**yddR – UPF0173 protein YddR, Bacillus subtilis**

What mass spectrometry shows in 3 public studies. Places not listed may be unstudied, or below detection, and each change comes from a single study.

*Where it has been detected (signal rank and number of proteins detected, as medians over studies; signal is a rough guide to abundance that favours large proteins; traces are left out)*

cultured cells: no. 880 of 1700 (1 study)

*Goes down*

Bacillus subtilis PY79 cells with clean deletion of rsbRA-rsbS and all other stressosome components; 3% ethanol (60 min) vs untreated, in stressosome deletion strain: quantified only in Deletion untreated (n=3)
Bacillus subtilis PY79 cells with stop codons in rsbRA and rsbS and deletion of other stressosome components; 3% ethanol (60 min) vs untreated, in rsbRA/rsbS stop-codon strain: 2.1× (n=3)
Bacillus subtilis cultures grown in LB medium at 37 °C; 60 min at 54 °C vs before heat shock, ymcA deletion: 4.8× (n=3)